GTPBP1 GTP-binding protein 1 in Homo sapiens (entries 1 to 253 of 761)

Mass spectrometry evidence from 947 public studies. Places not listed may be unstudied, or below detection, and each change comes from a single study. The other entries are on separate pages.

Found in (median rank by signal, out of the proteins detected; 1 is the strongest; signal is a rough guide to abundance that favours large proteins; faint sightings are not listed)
- sensorimotor cortex; no. 210 of 3200 (1 study)
- middle temporal gyrus; no. 370 of 3200 (1 study)
- LP-1 cells; no. 790 of 8100 (1 study)
- D283 Med cells; no. 900 of 9600 (1 study)
- bone marrow reticulocytes; no. 410 of 1700 (1 study)
- OPM-2 cells; no. 980 of 8100 (1 study)
- anterior lens capsule; no. 860 of 5500 (1 study)
- JJN-3 cells; no. 1100 of 8400 (1 study)
- medulloblastoma tumor; no. 1100 of 8300 (1 study)
- cardiac organoids; no. 910 of 5200 (2 studies, 420 to 1400)
- NCI-H929 cells; no. 1200 of 8500 (1 study)
- HMy2.C1R cells; no. 1100 of 7700 (1 study)
- telencephalic organoids; no. 1000 of 5900 (1 study)
- lung microvascular endothelial cells; no. 910 of 4600 (1 study)
- COR-L24 cells; no. 1300 of 8500 (1 study)
- iPSC-derived dopaminergic neurons; no. 1300 of 8800 (1 study)
- iPSC-derived cardiac cells; no. 1200 of 6800 (1 study)
- frontal lobe; no. 810 of 3000 (1 study)
- bone marrow-derived mesenchymal stromal cells; no. 380 of 650 (1 study)
- head and neck squamous cell carcinoma tumor; no. 1400 of 9200 (1 study)
- medulloblastoma; no. 1300 of 7700 (2 studies, 1100 to 1600)
- NALM-6 cells; no. 1400 of 8100 (1 study)
- GSC456 glioblastoma stem cells; no. 1300 of 7000 (1 study)
- blood; no. 900 of 3400 (1 study)
- induced pluripotent stem cells; no. 1300 of 7200 (19 studies, middle half 1200 to 1700)
- H9 embryonic stem cells; no. 1100 of 4600 (1 study)
- reticulocytes; no. 550 of 1200 (1 study)
- mature monocyte-derived dendritic cells; no. 1000 of 3800 (1 study)
- THP-1 macrophages (Homo sapiens with Vaccinia virus); no. 1400 of 7200 (1 study)
- neural stem cells; no. 1500 of 8400 (2 studies, 900 to 2100)
- tonsil; no. 1200 of 5000 (1 study)
- SW1990 cells; no. 1400 of 7000 (1 study)
- MKL-1 cells (Homo sapiens with Merkel cell polyomavirus); no. 1100 of 3900 (1 study)
- lymphoma cell lines; no. 1600 of 9100 (1 study)
- trophectoderm-like cells; no. 1600 of 8600 (1 study)
- BE(2)-C cells; no. 1300 of 5400 (2 studies, 1000 to 1500)
- A549-ACE2 cells; no. 1200 of 5100 (1 study)
- iPS cells; no. 1000 of 3400 (5 studies, 900 to 2400)
- LS180 cells; no. 1800 of 11000 (1 study)
- iPSC-derived cortical neurons; no. 1300 of 5500 (2 studies, 970 to 1600)
- iPSC-derived neurons; no. 1400 of 6800 (6 studies, 1000 to 2000)
- HBEC3-KT cells; no. 1200 of 4600 (1 study)
- A673 cells; no. 1400 of 5900 (2 studies, 1100 to 1600)
- A549-ACE2 cells (Homo sapiens with Severe acute respiratory syndrome coronavirus 2); no. 1300 of 5200 (1 study)
- iPSC-derived neuronal cells; no. 1500 of 7600 (1 study)
- WaGa cells (Homo sapiens with Merkel cell polyomavirus); no. 1100 of 4200 (1 study)
- Ewing sarcoma xenograft tumors (Homo sapiens with Mus musculus); no. 1300 of 5600 (1 study)
- embryonic stem cells; no. 1600 of 7200 (5 studies, 1500 to 2500)
- Merkel cell carcinoma xenograft tumor (Homo sapiens with Mus musculus); no. 1900 of 11000 (1 study)
- 1321N1 cells; no. 1900 of 11000 (1 study)
- brain endothelial cells; no. 1700 of 8500 (1 study)
- HFFF2 cells (Homo sapiens with Human betaherpesvirus 5); no. 1500 of 6800 (1 study)
- HEK293T cells (Homo sapiens with Severe acute respiratory syndrome coronavirus 2); no. 1400 of 5200 (1 study)
- NB1 cells; no. 1700 of 8300 (2 studies, 1500 to 2000)
- lentoid bodies; no. 1800 of 8700 (1 study)
- femoral artery; no. 1100 of 3600 (1 study)
- iPSC-derived cardioids; no. 1300 of 4600 (1 study)
- CD34+ hematopoietic stem/progenitor cells; no. 1600 of 7000 (1 study)
- HEK293T cells; no. 1400 of 5500 (42 studies, middle half 1200 to 1700)
- SET-2 cells; no. 1500 of 5900 (1 study)
- JeKo-1 cells; no. 1400 of 5500 (1 study)
- aortic endothelial cells; no. 1800 of 8600 (1 study)
- bone marrow plasma cells; no. 1500 of 5900 (1 study)
- HLE-B3 cells; no. 1300 of 4600 (1 study)
- double-positive cells; no. 1500 of 5800 (1 study)
- neural progenitor cells; no. 1500 of 5700 (5 studies, 710 to 2200)
- SaOS-2 cells; no. 1700 of 7000 (1 study)
- Flp-In 293 cells; no. 1800 of 7700 (1 study)
- KBM-7 cells; no. 1800 of 7500 (1 study)
- cultured adipocytes; no. 1600 of 6000 (1 study)
- cortical organoids; no. 1400 of 4900 (4 studies, 750 to 2200)
- 293T cells (Homo sapiens with Severe acute respiratory syndrome coronavirus 2); no. 1800 of 7600 (1 study)
- iPSC-derived midbrain progenitor cells; no. 1700 of 6700 (1 study)
- NT2-D1 cells; no. 1400 of 4800 (1 study)
- patient-derived tumoroids; no. 1700 of 6600 (1 study)
- kidney endothelial cells; no. 1900 of 8500 (1 study)
- neurons; no. 1600 of 5800 (1 study)
- iPSC-derived neural cells; no. 1900 of 8300 (1 study)
- luminal progenitor cells; no. 1600 of 5800 (1 study)
- iPSC-derived cardiomyocyte differentiation culture; no. 1400 of 4400 (1 study)
- stem cell-derived cerebral organoids; no. 1500 of 5600 (1 study)
- TEX cells; no. 1700 of 6800 (1 study)
- T-REx-293 cells; no. 1700 of 7100 (2 studies, 1600 to 1900)
- osteosarcoma cells; no. 1800 of 7100 (1 study)
- MOLT-4 cells; no. 1600 of 5600 (2 studies, 1400 to 1700)
- PeTa cells; no. 1300 of 3700 (1 study)
- cancer cell lines; no. 1800 of 6900 (2 studies, 1100 to 2400)
- stem cell-derived cardiomyocyte aggregates; no. 1300 of 4000 (1 study)
- choroid plexus organoids; no. 1700 of 6300 (1 study)
- C3A cells; no. 1300 of 3400 (1 study)
- HEK293 Flp-In cells; no. 2000 of 8400 (1 study)
- Huh7 cells (Homo sapiens with MERS coronavirus); no. 1800 of 6900 (1 study)
- CA1 region of hippocampus; no. 1600 of 5300 (1 study)
- lung endothelial cells; no. 2000 of 8500 (1 study)
- SK-N-BE(2) cells (Homo sapiens with Human alphaherpesvirus 3); no. 1600 of 5600 (1 study)
- Flp-In T-REx 293 cells; no. 2000 of 8300 (1 study)
- mature monocyte-derived dendritic cells (Homo sapiens with human herpesvirus 1); no. 1300 of 3800 (1 study)
- MAST109 cells; no. 2000 of 8700 (1 study)
- KCNR cells; no. 2000 of 8700 (1 study)
- iPSC-derived cardiomyocytes; no. 1700 of 6000 (7 studies, 1100 to 3000)
- cerebral organoids; no. 1700 of 6100 (7 studies, 820 to 2100)
- HAP1 cells; no. 1800 of 7000 (12 studies, middle half 1500 to 2100)
- B-ALL cells; no. 940 of 1800 (1 study)
- cardiac endothelial cells; no. 2000 of 8400 (1 study)
- HL-60 cells; no. 1700 of 5700 (3 studies, 660 to 1900)
- vertebra; no. 1700 of 5700 (1 study)
- H460 cells; no. 1800 of 6500 (1 study)
- organotypic epidermis; no. 1800 of 6700 (1 study)
- CD8+ CAR-T cells; no. 1800 of 6400 (1 study)
- bone marrow mesenchymal stem cells; no. 1900 of 7100 (1 study)
- fibroblasts (Homo sapiens with Murine respirovirus); no. 1900 of 7300 (1 study)
- BJ-5ta cells; no. 1800 of 6400 (1 study)
- CD4+ T cells; no. 2000 of 7700 (3 studies, 1800 to 3800)
- THP-1 cells (Homo sapiens with Mycobacterium marinum); no. 1300 of 3100 (1 study)
- SK-MEL-28 cells; no. 2400 of 11000 (1 study)
- TIG-3 cells; no. 1900 of 6700 (1 study)
- differentiated neural progenitor cells; no. 1800 of 5900 (1 study)
- SK-N-BE(2) cells; no. 1900 of 6600 (2 studies, 1600 to 2200)
- lymphoblastoid cells; no. 1400 of 3600 (2 studies, 1200 to 1600)
- OKF6/TERT1 cells; no. 1500 of 4100 (1 study)
- HEK293 cells; no. 1800 of 6000 (46 studies, middle half 1400 to 2200)
- liver endothelial cells; no. 2100 of 8400 (1 study)
- T2 cells; no. 1600 of 4700 (1 study)
- prefrontal cortex; no. 2200 of 8500 (1 study)
- pleura; no. 1700 of 5500 (1 study)
- cardiac microtissue; no. 1300 of 3300 (1 study)
- embryoid bodies; no. 2000 of 7200 (1 study)
- MRC-5 cells (Homo sapiens with Simian adenovirus Y25 with Severe acute respiratory syndrome coronavirus 2); no. 1800 of 5900 (1 study)
- induced neurons; no. 1800 of 5900 (5 studies, 1200 to 2200)
- 293T cells; no. 1700 of 5400 (2 studies, 1700 to 1800)
- T24 cells; no. 1800 of 5700 (3 studies, 1800 to 2900)
- monocyte-derived mature dendritic cells; no. 1500 of 3900 (1 study)
- HFFF2 cells; no. 2000 of 6700 (1 study)
- SiHa cells (Homo sapiens with Human papillomavirus type 16); no. 1500 of 3900 (1 study)
- glioma stem cells; no. 2000 of 7000 (3 studies, 1600 to 2000)
- hESC-derived organoids; no. 2000 of 7200 (1 study)
- mesangial cells; no. 2000 of 6800 (1 study)
- sputum; no. 1200 of 2600 (1 study)
- HPAC cells; no. 1900 of 6100 (1 study)
- 92-1 cells; no. 1300 of 2900 (1 study)
- giant cell tumor of bone cells; no. 2000 of 7000 (1 study)
- Caco-2 cells; no. 1800 of 5200 (5 studies, 880 to 2700)
- blood outgrowth endothelial cells; no. 2200 of 8300 (1 study)
- diffuse intrinsic pontine glioma cells; no. 1200 of 2600 (1 study)
- pancreatic duct-like organoids; no. 1800 of 5200 (2 studies, 1300 to 2200)
- NB4 cells; no. 1700 of 4900 (2 studies, 1400 to 2100)
- iPSC-derived astrocytes (Homo sapiens with JC polyomavirus); no. 2100 of 7600 (1 study)
- midbrain organoids; no. 1600 of 4400 (2 studies, 1300 to 2000)
- vertebra bone marrow; no. 1800 of 5400 (1 study)
- PNT1A cells; no. 1800 of 5300 (1 study)
- SeAx cells; no. 1400 of 3500 (1 study)
- KG-1 cells; no. 1900 of 6000 (1 study)
- HFFF-TERT fibroblasts (Homo sapiens with Human betaherpesvirus 5); no. 2100 of 7000 (2 studies, 1900 to 2200)
- PSN1 cells; no. 2300 of 8900 (1 study)
- mammary xenograft tumor (Homo sapiens with Mus musculus); no. 2200 of 8100 (1 study)
- MD55A3 cells; no. 2200 of 7700 (1 study)
- LNCaP cells; no. 2000 of 6300 (5 studies, 1900 to 3400)
- CD4+CCR6+ T cells; no. 1800 of 5000 (1 study)
- Expi293F cells; no. 1500 of 3400 (1 study)
- EGI-1 cells; no. 1900 of 5800 (1 study)
- THP-1 cells (Homo sapiens with Semliki Forest virus); no. 1800 of 4900 (1 study)
- intestinal organoid monolayers (Homo sapiens with microbial community); no. 2000 of 6300 (1 study)
- cervical squamous cell carcinoma cells; no. 2000 of 6300 (1 study)
- KG-1a cells; no. 1900 of 6000 (1 study)
- AC16 cells (Homo sapiens with Severe acute respiratory syndrome coronavirus 2); no. 1700 of 4400 (1 study)
- MM.1S cells; no. 1900 of 5600 (8 studies, middle half 1600 to 2700)
- dental pulp stem cells; no. 1700 of 4400 (1 study)
- MO3.13 cells; no. 1400 of 3100 (1 study)
- mesenchymal stem cells; no. 2100 of 6900 (2 studies, 1900 to 2300)
- pelvis; no. 1900 of 5400 (1 study)
- tumor; no. 2000 of 6200 (1 study)
- RKO cells; no. 1900 of 5200 (9 studies, middle half 1500 to 2800)
- 22Rv1 cells; no. 1900 of 5600 (6 studies, 1400 to 3600)
- SU-DIPGXIII cells; no. 1300 of 2600 (1 study)
- Ewing sarcoma cells; no. 2200 of 7300 (1 study)
- U1 cells (Homo sapiens with Human immunodeficiency virus 1); no. 2100 of 6400 (1 study)
- naive pluripotent stem cells; no. 1700 of 4300 (1 study)
- cortical plate; no. 1300 of 2600 (1 study)
- U937 cells; no. 1900 of 5400 (6 studies, 1400 to 2800)
- naive T cells; no. 1900 of 5400 (1 study)
- ChiPS4 cells; no. 1600 of 3900 (1 study)
- fibroblasts (Homo sapiens with human cytomegalovirus); no. 2100 of 6600 (1 study)
- lung tumor; no. 2100 of 6600 (3 studies, 2000 to 4100)
- cancer-associated fibroblasts; no. 2100 of 6700 (2 studies, 2100 to 2200)
- Calu-3 cells (Homo sapiens with Severe acute respiratory syndrome coronavirus 2); no. 2300 of 7400 (4 studies, 1600 to 2500)
- colorectal cancer organoids; no. 2100 of 6200 (3 studies, 1300 to 2200)
- mature monocyte-derived dendritic cells (Homo sapiens with human herpesvirus 2); no. 1600 of 3800 (1 study)
- synovial membrane; no. 2200 of 7000 (1 study)
- osteoblasts; no. 2200 of 7100 (1 study)
- monocyte-derived mature dendritic cells (Homo sapiens with Human alphaherpesvirus 1); no. 1700 of 3900 (1 study)
- SKM-1 cells; no. 2000 of 6000 (1 study)
- prostate cancer organoids; no. 2200 of 7100 (1 study)
- THP-1 macrophages; no. 1900 of 4900 (7 studies, 1400 to 3300)
- Jurkat cells; no. 2100 of 6500 (13 studies, middle half 1900 to 2500)
- HFFF-TERT fibroblasts (Homo sapiens with Vaccinia virus); no. 2200 of 6900 (2 studies, 1800 to 2600)
- bronchoalveolar lavage fluid; no. 1800 of 4600 (1 study)
- K029A cells; no. 2200 of 6600 (1 study)
- pluripotent stem cells; no. 2000 of 5600 (1 study)
- KARPAS-45 cells; no. 1500 of 3400 (1 study)
- UPMD2 cells; no. 1500 of 3200 (1 study)
- Mast97 cells; no. 2500 of 8700 (1 study)
- Ramos cells; no. 2000 of 5500 (4 studies, 1900 to 3400)
- hippocampal graft (Homo sapiens with Mus musculus); no. 2300 of 7600 (1 study)
- UT-7 cells; no. 2100 of 5900 (1 study)
- endothelial colony forming cells; no. 2500 of 8300 (1 study)
- OCI-Ly1 cells; no. 2400 of 7900 (1 study)
- HEK293A cells; no. 1800 of 4400 (1 study)
- ventricular zone; no. 1400 of 2600 (1 study)
- SCC13 cells; no. 1800 of 4400 (1 study)
- pluripotent stem cell-derived neurons; no. 1700 of 4100 (1 study)
- HFFF-TERT fibroblasts; no. 2300 of 6900 (2 studies, 1800 to 2700)
- HCT-15 cells; no. 2000 of 5400 (1 study)
- skull; no. 2000 of 5100 (1 study)
- LX-2 cells; no. 2300 of 7300 (2 studies, 960 to 3700)
- MNT-1 cells; no. 2100 of 5800 (2 studies, 1500 to 2600)
- KM12 cells; no. 2300 of 6700 (1 study)
- HD-MB03 cells; no. 1800 of 4300 (2 studies, 1800 to 1900)
- kidney organoids; no. 1700 of 3800 (2 studies)
- differentiated neurons; no. 1600 of 3200 (1 study)
- brain organoids (Homo sapiens with Oropouche virus); no. 2000 of 5200 (1 study)
- KMS-34 cells; no. 1900 of 4700 (1 study)
- HSB-2 cells; no. 1600 of 3300 (1 study)
- patient-derived glioblastoma cells; no. 1800 of 4100 (1 study)
- urothelial cells; no. 2400 of 7500 (1 study)
- pericytes; no. 2200 of 6500 (1 study)
- peripheral blood mononuclear cells; no. 2200 of 6100 (4 studies, 1600 to 3300)
- THP-1 cells; no. 2000 of 5100 (15 studies, middle half 1700 to 2200)
- memory T cells; no. 2100 of 5500 (1 study)
- NBL-S cells; no. 1700 of 3900 (1 study)
- skin fibroblasts; no. 1800 of 4300 (6 studies, 1400 to 2800)
- lung adenocarcinoma cells; no. 2400 of 7100 (2 studies, 2100 to 2600)
- VL-17A cells; no. 2200 of 6100 (1 study)
- HEL92.1.7 cells; no. 2100 of 5800 (1 study)
- Kasumi-1 cells; no. 1900 of 4500 (3 studies, 1400 to 2100)
- HFF-1 cells (Homo sapiens with Human betaherpesvirus 5); no. 2000 of 5100 (1 study)
- 1BR3-hTERT cells; no. 2400 of 7400 (1 study)
- cultured cancer cells; no. 2600 of 8300 (1 study)
- intestinal epithelial cell monolayers; no. 2100 of 5500 (1 study)
- HUVEC-CS cells; no. 2200 of 5900 (1 study)
- ML-2 cells; no. 2100 of 5800 (1 study)
- pancreatic cancer cells; no. 2200 of 6300 (3 studies, 1600 to 2900)
- 451Lu cells; no. 1800 of 4000 (1 study)
- Caco-2 cells (Homo sapiens with Severe acute respiratory syndrome coronavirus 2); no. 2000 of 5100 (4 studies, 1400 to 2400)
- blood neutrophils; no. 1700 of 3800 (9 studies, middle half 1200 to 1800)
- soleus muscle; no. 2100 of 5800 (1 study)
- K562 cells; no. 2200 of 6200 (20 studies, middle half 2000 to 2600)
- bone marrow stromal stem cells; no. 1700 of 3700 (1 study)
- LUHMES cells; no. 1900 of 4700 (2 studies, 1800 to 2100)
- Ishikawa cells; no. 2300 of 6800 (1 study)
- urothelial cells (Homo sapiens with BK polyomavirus); no. 2500 of 7500 (1 study)
- A375 cells; no. 2200 of 6000 (12 studies, middle half 1700 to 2900)
- CHP-212 cells; no. 1200 of 1900 (1 study)
- pelvis bone marrow; no. 2100 of 5500 (1 study)